== At5g48440 FAD-dependent oxidoreductase domain-containing protein 1, Arabidopsis thaliana ==

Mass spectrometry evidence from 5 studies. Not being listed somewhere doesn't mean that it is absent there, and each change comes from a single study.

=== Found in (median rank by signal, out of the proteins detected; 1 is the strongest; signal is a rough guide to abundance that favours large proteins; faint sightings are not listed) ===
• root [rank 2100 of 6200 (2 studies, 950 to 3300)]
• seedling [rank 3400 of 5500 (2 studies, 3100 to 3700)]

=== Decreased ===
• pNHP2 line vs wild type [leaves of 28-day-old Arabidopsis thaliana plants]: 1.7-fold (n=3)